**Omg, Oligodendrocyte-myelin glycoprotein, Rattus norvegicus**

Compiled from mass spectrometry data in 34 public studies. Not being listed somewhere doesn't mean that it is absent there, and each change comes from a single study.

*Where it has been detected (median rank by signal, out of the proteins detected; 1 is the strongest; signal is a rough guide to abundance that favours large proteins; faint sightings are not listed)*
trigeminal ganglion  #320 of 4800 (1 study)
spinal dorsal horn  #210 of 1700 (1 study)
brain  #320 of 3300 (5 studies, 150 to 940)
cerebellar white matter  #410 of 4900 (1 study)
nucleus accumbens  #510 of 5900 (2 studies, 330 to 680)
neocortex  #380 of 3300 (1 study)
medial amygdala  #480 of 4500 (1 study)
spinal cord  #590 of 6700 (2 studies, 220 to 950)
cerebral cortex  #480 of 3900 (1 study)
medial prefrontal cortex  #530 of 4500 (1 study)
hippocampus  #550 of 4200 (10 studies, middle half 490 to 920)
cerebrospinal fluid  #220 of 480 (1 study)
cerebellum molecular layer  #890 of 5100 (1 study)
frontal cortex  #980 of 5800 (2 studies, 830 to 1100)
visual cortex  #870 of 1900 (1 study)
cochlea  #1200 of 2000 (1 study)
cortical neurons  #2700 of 4700 (1 study)
neurointermediate lobe of pituitary  #4600 of 7800 (1 study)

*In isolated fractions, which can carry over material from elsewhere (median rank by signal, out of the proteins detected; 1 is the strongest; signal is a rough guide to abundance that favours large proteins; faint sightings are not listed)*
cortical neurons, cell surface  #39 of 830 (1 study)
hippocampus, synaptosomes  #310 of 2100 (1 study)
striatum, membranes  #330 of 2400 (1 study)
frontal cortex, synaptosomes  #590 of 6700 (1 study)
hippocampus, synaptoneurosomes  #860 of 3800 (1 study)

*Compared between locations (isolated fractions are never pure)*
Rattus norvegicus | brain vs liver | quantified only in brain (n=3)